## GM3 18:1;O2/24:0

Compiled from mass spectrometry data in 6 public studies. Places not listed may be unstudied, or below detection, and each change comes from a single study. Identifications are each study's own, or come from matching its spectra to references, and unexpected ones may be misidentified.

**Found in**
• blood plasma (Mus musculus) — 2 studies
• blood plasma (Canis lupus familiaris) — 1 study
• blood plasma (Homo sapiens) — 1 study
• HT-1080 cells (Homo sapiens) — 1 study
• heart (Mus musculus) — 1 study

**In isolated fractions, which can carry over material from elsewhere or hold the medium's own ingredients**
• kidney cortex, mitochondria (Rattus norvegicus) — 1 study

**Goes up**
• atria of approximately 20-week-old female FVB/N mice; dnPI3K transgene (homozygous) vs non-transgenic, females: 1.5-fold (n=10)
• atria of approximately 20-week-old female FVB/N mice; dnPI3K transgene (heterozygous) vs non-transgenic, females: 1.6-fold (n=10)
• atria of approximately 20-week-old male FVB/N mice; dnPI3K transgene (homozygous) vs non-transgenic, males: 1.8-fold (n=7)
• atria of approximately 20-week-old male FVB/N mice; dnPI3K transgene (heterozygous) vs non-transgenic, males: 2-fold (n=10)
• ventricles of approximately 20-week-old female FVB/N mice; dnPI3K transgene (homozygous) vs non-transgenic, females: 2.1-fold (n=11)
• ventricles of approximately 20-week-old female FVB/N mice; dnPI3K transgene (heterozygous) vs non-transgenic, females: 2-fold (n=10)
• ventricles of approximately 20-week-old male FVB/N mice; dnPI3K transgene (homozygous) vs non-transgenic, males: 1.9-fold (n=7)
• ventricles of approximately 20-week-old male FVB/N mice; dnPI3K transgene (heterozygous) vs non-transgenic, males: 1.9-fold (n=10)

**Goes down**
• blood plasma of adult male FVB/NJ mice; streptozotocin-induced diabetes (16 weeks) vs non-diabetic vehicle: 1.6-fold (n=6)